pyridoxal kinase (PF3D7_0616000) in Plasmodium falciparum

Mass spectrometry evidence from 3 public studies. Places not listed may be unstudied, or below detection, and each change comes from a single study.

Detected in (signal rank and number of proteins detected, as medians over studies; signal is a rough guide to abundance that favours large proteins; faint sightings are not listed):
  cultured cells [no. 1500 of 3900 (2 studies, 680 to 2400)]
  gametocytes [no. 2100 of 4300 (1 study)]
  asexual blood stage (Plasmodium falciparum with Homo sapiens) [no. 3200 of 5900 (1 study)]

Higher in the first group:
  GID1 knockout vs wild type [Plasmodium falciparum parasites in cultured human red blood cells, whole cell lysate]: 1.5x (n=5)
  GID2 knockout vs wild type [Plasmodium falciparum parasites in cultured human red blood cells, whole cell lysate]: 1.9x (n=5)